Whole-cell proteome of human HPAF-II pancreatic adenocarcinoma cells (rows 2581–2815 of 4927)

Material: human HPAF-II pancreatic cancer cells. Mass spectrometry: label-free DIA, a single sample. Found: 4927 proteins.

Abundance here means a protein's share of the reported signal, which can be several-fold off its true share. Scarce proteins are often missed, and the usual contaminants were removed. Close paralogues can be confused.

PTPRF (Receptor-type tyrosine-protein phosphatase F): 21 ppm; PSPH (Phosphoserine phosphatase): 21 ppm; SLC25A12 (Electrogenic aspartate/glutamate antiporter SLC25A12, mitochondrial): 21 ppm; ATP13A1 (Endoplasmic reticulum transmembrane helix translocase): 21 ppm; NUDT9 (ADP-ribose pyrophosphatase, mitochondrial): 21 ppm; SAFB2 (Scaffold attachment factor B2): 20 ppm; AKAP8L (A-kinase anchor protein 8-like): 20 ppm; DBR1 (Lariat debranching enzyme): 20 ppm; GOSR1 (Golgi SNAP receptor complex member 1): 20 ppm; HEBP1 (Heme-binding protein 1): 20 ppm; HDHD5 (Haloacid dehalogenase-like hydrolase domain-containing 5): 20 ppm; COG3 (Conserved oligomeric Golgi complex subunit 3): 20 ppm; GTF3C4 (General transcription factor 3C polypeptide 4): 20 ppm; IWS1 (Protein IWS1 homolog): 20 ppm; MPST (3-mercaptopyruvate sulfurtransferase): 20 ppm; COX20 (Cytochrome c oxidase assembly protein COX20, mitochondrial): 20 ppm; ATXN2 (Ataxin-2): 20 ppm; NCK1 (SH2/SH3 adapter protein NCK1): 20 ppm.
NDUFB9 (NADH dehydrogenase [ubiquinone] 1 beta subcomplex subunit 9): 20 ppm; ZNF207 (BUB3-interacting and GLEBS motif-containing protein ZNF207): 20 ppm; SCEL (Sciellin): 20 ppm; UFC1 (Ubiquitin-fold modifier-conjugating enzyme 1): 20 ppm; NUDT1 (Oxidized purine nucleoside triphosphate hydrolase): 20 ppm; EPS15L1 (Epidermal growth factor receptor substrate 15-like 1): 20 ppm; LSR (Lipolysis-stimulated lipoprotein receptor): 20 ppm; BRCC3 (Lys-63-specific deubiquitinase BRCC36): 20 ppm; LRRC1 (Leucine-rich repeat-containing protein 1): 20 ppm; SLC16A1 (Monocarboxylate transporter 1): 20 ppm; VMA21 (Vacuolar ATPase assembly integral membrane protein VMA21): 20 ppm; MBOAT2 (Membrane-bound glycerophospholipid O-acyltransferase 2): 20 ppm; PRXL2A (Peroxiredoxin-like 2A): 20 ppm; WDR26 (WD repeat-containing protein 26): 20 ppm; WDFY1 (WD repeat and FYVE domain-containing protein 1): 20 ppm; TXNRD2 (Thioredoxin reductase 2, mitochondrial): 20 ppm; UBE3C (Ubiquitin-protein ligase E3C): 20 ppm; MAD1L1 (Mitotic spindle assembly checkpoint protein MAD1): 20 ppm.
KDSR (3-ketodihydrosphingosine reductase): 20 ppm; PWP1 (Periodic tryptophan protein 1 homolog): 20 ppm; HARS2 (Histidine--tRNA ligase, mitochondrial): 20 ppm; COA3 (Cytochrome c oxidase assembly factor 3 homolog, mitochondrial): 20 ppm; WASH2P (WAS protein family homolog 2): 20 ppm; ACOX1 (Peroxisomal acyl-coenzyme A oxidase 1): 20 ppm; NHSL3 (NHS-like protein 3): 20 ppm; EIF2B5 (Translation initiation factor eIF2B subunit epsilon): 20 ppm; TOLLIP (Toll-interacting protein): 20 ppm; CIRBP (Cold-inducible RNA-binding protein): 20 ppm; FHL1 (Four and a half LIM domains protein 1): 20 ppm; ODR4 (Protein odr-4 homolog): 20 ppm; DECR2 (Peroxisomal 2,4-dienoyl-CoA reductase [(3E)-enoyl-CoA-producing]): 20 ppm; FAM114A2 (Protein FAM114A2): 20 ppm; ALDH3B1 (Aldehyde dehydrogenase family 3 member B1): 20 ppm; FUCA1 (Tissue alpha-L-fucosidase): 20 ppm; QDPR (Dihydropteridine reductase): 20 ppm; GNA11 (Guanine nucleotide-binding protein subunit alpha-11): 20 ppm.
NELFCD (Negative elongation factor C/D): 20 ppm; YTHDF2 (YTH domain-containing family protein 2): 20 ppm; HACD2 (Very-long-chain (3R)-3-hydroxyacyl-CoA dehydratase 2): 20 ppm; EXOC8 (Exocyst complex component 8): 19 ppm; TP53RK (EKC/KEOPS complex subunit TP53RK): 19 ppm; COL6A2 (Collagen alpha-2(VI) chain): 19 ppm; IQGAP3 (Ras GTPase-activating-like protein IQGAP3): 19 ppm; MAP2K2 (Dual specificity mitogen-activated protein kinase kinase 2): 19 ppm; NPC1 (NPC intracellular cholesterol transporter 1): 19 ppm; PLEK2 (Pleckstrin-2): 19 ppm; RCL1 (RNA 3'-terminal phosphate cyclase-like protein): 19 ppm; PEX14 (Peroxisomal membrane protein PEX14): 19 ppm; TK1 (Thymidine kinase, cytosolic): 19 ppm; RAB3D (Ras-related protein Rab-3D): 19 ppm; SLC7A1 (High affinity cationic amino acid transporter 1): 19 ppm; ADGRE5 (Adhesion G protein-coupled receptor E5): 19 ppm; NOL9 (Polynucleotide 5'-hydroxyl-kinase NOL9): 19 ppm; TIMM21 (Mitochondrial import inner membrane translocase subunit Tim21): 19 ppm.
UPF2 (Regulator of nonsense transcripts 2): 19 ppm; TUBB2B (Tubulin beta-2B chain): 19 ppm; CERT1 (Ceramide transfer protein): 19 ppm; VPS33B (Vacuolar protein sorting-associated protein 33B): 19 ppm; FBLIM1 (Filamin-binding LIM protein 1): 19 ppm; PAK1IP1 (p21-activated protein kinase-interacting protein 1): 19 ppm; UBE2C (Ubiquitin-conjugating enzyme E2 C): 19 ppm; FBXO22 (F-box only protein 22): 19 ppm; BCAR1 (Breast cancer anti-estrogen resistance protein 1): 19 ppm; SYNE2 (Nesprin-2): 19 ppm; CCNB1 (G2/mitotic-specific cyclin-B1): 19 ppm; HSPA2 (Heat shock-related 70 kDa protein 2): 19 ppm; UBAP2 (Ubiquitin-associated protein 2): 19 ppm; PSMG2 (Proteasome assembly chaperone 2): 19 ppm; COA4 (Cytochrome c oxidase assembly factor 4 homolog, mitochondrial): 19 ppm; COPS7A (COP9 signalosome complex subunit 7a): 19 ppm; TOR1A (Torsin-1A): 19 ppm; RBBP5 (Retinoblastoma-binding protein 5): 19 ppm.
TMA7 (Translation machinery-associated protein 7): 19 ppm; RAP1GDS1 (Rap1 GTPase-GDP dissociation stimulator 1): 19 ppm; VAC14 (Protein VAC14 homolog): 19 ppm; COG2 (Conserved oligomeric Golgi complex subunit 2): 19 ppm; LAS1L (Ribosomal biogenesis protein LAS1L): 19 ppm; SLC1A5 (Neutral amino acid transporter B(0)): 19 ppm; FKBP15 (FK506-binding protein 15): 19 ppm; UBE2O ((E3-independent) E2 ubiquitin-conjugating enzyme): 19 ppm; TMEM245 (Transmembrane protein 245): 19 ppm; STRN4 (Striatin-4): 19 ppm; PEF1 (Peflin): 19 ppm; SSR3 (Translocon-associated protein subunit gamma): 19 ppm; SIGIRR (Single Ig IL-1-related receptor): 19 ppm; MSRA (Mitochondrial peptide methionine sulfoxide reductase): 19 ppm; EI24 (Etoposide-induced protein 2.4 homolog): 19 ppm; CNOT3 (CCR4-NOT transcription complex subunit 3): 19 ppm; CSTF2T (Cleavage stimulation factor subunit 2 tau variant): 19 ppm; GULP1 (PTB domain-containing engulfment adapter protein 1): 19 ppm.
EPS8L1 (Epidermal growth factor receptor kinase substrate 8-like protein 1): 18 ppm; LYRM7 (Complex III assembly factor LYRM7): 18 ppm; CDC73 (Parafibromin): 18 ppm; SAP30BP (SAP30-binding protein): 18 ppm; MAIP1 (m-AAA protease-interacting protein 1, mitochondrial): 18 ppm; GRWD1 (Glutamate-rich WD repeat-containing protein 1): 18 ppm; NUBP1 (Cytosolic Fe-S cluster assembly factor NUBP1): 18 ppm; YY1 (Transcriptional repressor protein YY1): 18 ppm; LANCL1 (Glutathione S-transferase LANCL1): 18 ppm; GABARAPL2 (Gamma-aminobutyric acid receptor-associated protein-like 2): 18 ppm; MOSPD1 (Motile sperm domain-containing protein 1): 18 ppm; PLOD1 (Procollagen-lysine,2-oxoglutarate 5-dioxygenase 1): 18 ppm; GTF2E1 (General transcription factor IIE subunit 1): 18 ppm; ELAC2 (Zinc phosphodiesterase ELAC protein 2): 18 ppm; POLD2 (DNA polymerase delta subunit 2): 18 ppm; RAB18 (Ras-related protein Rab-18): 18 ppm; DDRGK1 (DDRGK domain-containing protein 1): 18 ppm; MMGT1 (ER membrane protein complex subunit 5): 18 ppm.
ADGRF1 (Adhesion G-protein coupled receptor F1): 18 ppm; TXNIP (Thioredoxin-interacting protein): 18 ppm; RSF1 (Remodeling and spacing factor 1): 18 ppm; CASP3 (Caspase-3): 18 ppm; NDUFS7 (NADH dehydrogenase [ubiquinone] iron-sulfur protein 7, mitochondrial): 18 ppm; PHAX (Phosphorylated adapter RNA export protein): 18 ppm; SH3D19 (SH3 domain-containing protein 19): 18 ppm; DDI2 (Protein DDI1 homolog 2): 18 ppm; ETHE1 (Persulfide dioxygenase ETHE1, mitochondrial): 18 ppm; ALDH1B1 (Aldehyde dehydrogenase X, mitochondrial): 18 ppm; AQR (RNA helicase aquarius): 18 ppm; RNMT (mRNA cap guanine-N(7) methyltransferase): 18 ppm; NOC3L (Nucleolar complex protein 3 homolog): 18 ppm; ATP6AP2 (Renin receptor): 18 ppm; MRPL49 (Large ribosomal subunit protein mL49): 18 ppm; TRMT5 (tRNA (guanine(37)-N(1))-methyltransferase): 18 ppm; PTK2B (Protein-tyrosine kinase 2-beta): 18 ppm; FCHO2 (F-BAR domain only protein 2): 18 ppm.
AAMP (Angio-associated migratory cell protein): 18 ppm; INTS7 (Integrator complex subunit 7): 18 ppm; CNPY3 (Protein canopy homolog 3): 18 ppm; TRAPPC4 (Trafficking protein particle complex subunit 4): 18 ppm; ERI1 (3'-5' exoribonuclease 1): 18 ppm; PCID2 (PCI domain-containing protein 2): 18 ppm; PRKAB1 (5'-AMP-activated protein kinase subunit beta-1): 18 ppm; KLC2 (Kinesin light chain 2): 18 ppm; PCBD2 (Pterin-4-alpha-carbinolamine dehydratase 2): 18 ppm; PTRHD1 (Putative peptidyl-tRNA hydrolase PTRHD1): 18 ppm; NFKB1 (Nuclear factor NF-kappa-B p105 subunit): 18 ppm; REEP6 (Receptor expression-enhancing protein 6): 18 ppm; SNX27 (Sorting nexin-27): 18 ppm; CDK9 (Cyclin-dependent kinase 9): 18 ppm; RRAGA (Ras-related GTP-binding protein A): 18 ppm; ABCC3 (ATP-binding cassette sub-family C member 3): 18 ppm; CWC22 (Pre-mRNA-splicing factor CWC22 homolog): 18 ppm; RAB22A (Ras-related protein Rab-22A): 18 ppm.
GTF2B (Transcription initiation factor IIB): 17 ppm; CAVIN2 (Caveolae-associated protein 2): 17 ppm; SCYL1 (N-terminal kinase-like protein): 17 ppm; PNPLA6 (Patatin-like phospholipase domain-containing protein 6): 17 ppm; ADA (Adenosine deaminase): 17 ppm; PDE12 (2',5'-phosphodiesterase 12): 17 ppm; ALPG (Alkaline phosphatase, germ cell type): 17 ppm; GNA13 (Guanine nucleotide-binding protein subunit alpha-13): 17 ppm; PEX11B (Peroxisomal membrane protein 11B): 17 ppm; ARIH1 (E3 ubiquitin-protein ligase ARIH1): 17 ppm; HELZ2 (3'-5' exoribonuclease HELZ2): 17 ppm; PTP4A2 (Protein tyrosine phosphatase type IVA 2): 17 ppm; RBM34 (RNA-binding protein 34): 17 ppm; UBE2S (Ubiquitin-conjugating enzyme E2 S): 17 ppm; MOB4 (MOB-like protein phocein): 17 ppm; EXOSC3 (Exosome complex component RRP40): 17 ppm; MTA1 (Metastasis-associated protein MTA1): 17 ppm; NTPCR (Cancer-related nucleoside-triphosphatase): 17 ppm.
NARS2 (Asparaginyl-tRNA synthetase): 17 ppm; ILKAP (Integrin-linked kinase-associated serine/threonine phosphatase 2C): 17 ppm; ENO2 (Gamma-enolase): 17 ppm; STEAP4 (Metalloreductase STEAP4): 17 ppm; RAVER1 (Ribonucleoprotein PTB-binding 1): 17 ppm; HLTF (Helicase-like transcription factor): 17 ppm; CYBC1 (Cytochrome b-245 chaperone 1): 17 ppm; CLASP1 (CLIP-associating protein 1): 17 ppm; APAF1 (Apoptotic protease-activating factor 1): 17 ppm; VAV2 (Guanine nucleotide exchange factor VAV2): 17 ppm; BCKDHB (2-oxoisovalerate dehydrogenase subunit beta, mitochondrial): 17 ppm; SLC27A2 (Long-chain fatty acid transport protein 2): 17 ppm; GCA (Grancalcin): 17 ppm; TRAF2 (TNF receptor-associated factor 2): 17 ppm; CFAP20 (Cilia- and flagella-associated protein 20): 17 ppm; FNDC3B (Fibronectin type III domain-containing protein 3B): 17 ppm; SLC33A1 (Acetyl-coenzyme A transporter 1): 17 ppm; TYMP (Thymidine phosphorylase): 17 ppm.
ACADS (Short-chain specific acyl-CoA dehydrogenase, mitochondrial): 17 ppm; PLEKHA1 (Pleckstrin homology domain-containing family A member 1): 17 ppm; FAH (Fumarylacetoacetase): 17 ppm; PTDSS1 (Phosphatidylserine synthase 1): 17 ppm; HLA-B (HLA class I histocompatibility antigen, B alpha chain): 17 ppm; USP24 (Ubiquitin carboxyl-terminal hydrolase 24): 17 ppm; MGMT (Methylated-DNA--protein-cysteine methyltransferase): 17 ppm; DDX52 (Probable ATP-dependent RNA helicase DDX52): 17 ppm; OVCA2 (Esterase OVCA2): 17 ppm; DIDO1 (Death-inducer obliterator 1): 17 ppm; CYBA (Cytochrome b-245 light chain): 17 ppm; LRIF1 (Ligand-dependent nuclear receptor-interacting factor 1): 17 ppm; XAB2 (Pre-mRNA-splicing factor SYF1): 17 ppm; PAM16 (Mitochondrial import inner membrane translocase subunit TIM16): 17 ppm; SKIC2 (Superkiller complex protein 2): 17 ppm; RIDA (2-iminobutanoate/2-iminopropanoate deaminase): 17 ppm; ABCD1 (ATP-binding cassette sub-family D member 1): 17 ppm; PDHX (Pyruvate dehydrogenase protein X component, mitochondrial): 17 ppm.
GRIPAP1 (GRIP1-associated protein 1): 17 ppm; CDC23 (Cell division cycle protein 23 homolog): 17 ppm; UBE3A (Ubiquitin-protein ligase E3A): 17 ppm; ACOT13 (Acyl-coenzyme A thioesterase 13): 17 ppm; DRAP1 (Dr1-associated corepressor): 17 ppm; RTF1 (RNA polymerase-associated protein RTF1 homolog): 17 ppm; NUP58 (Nucleoporin p58/p45): 17 ppm; LARP4 (La-related protein 4): 17 ppm; TFB2M (Dimethyladenosine transferase 2, mitochondrial): 17 ppm; PCM1 (Pericentriolar material 1 protein): 17 ppm; ATG5 (Autophagy protein 5): 17 ppm; PELO (Protein pelota homolog): 17 ppm; GPAA1 (GPI-anchor transamidase component GPAA1): 17 ppm; AGK (Acylglycerol kinase, mitochondrial): 17 ppm; SHOC2 (Leucine-rich repeat protein SHOC-2): 17 ppm; FRYL (Protein furry homolog-like): 16 ppm; TSTD1 (Thiosulfate:glutathione sulfurtransferase): 16 ppm; IVNS1ABP (Influenza virus NS1A-binding protein): 16 ppm.
COQ9 (Ubiquinone biosynthesis protein COQ9, mitochondrial): 16 ppm.